# Glycine max LOC100786707 (CRAL-TRIO domain-containing protein) [I1KBS7]

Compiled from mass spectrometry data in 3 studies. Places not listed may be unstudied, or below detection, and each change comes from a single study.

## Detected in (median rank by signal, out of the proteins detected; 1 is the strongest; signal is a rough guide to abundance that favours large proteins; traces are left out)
* root — #1100 of 5500 (1 study)
* radicle — #2100 of 3100 (1 study)
* leaf — #3200 of 7200 (1 study)

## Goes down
* roots including hypocotyl of 4-day-old soybean seedlings, cultivar Enrei; flooding (2 days) vs non-flooded, in wild type: 1.9× (n=3)
* roots including hypocotyl of 4-day-old soybean seedlings, flooding-tolerant mutant line; flooding (2 days) vs non-flooded, in mutant line: 2.5× (n=3)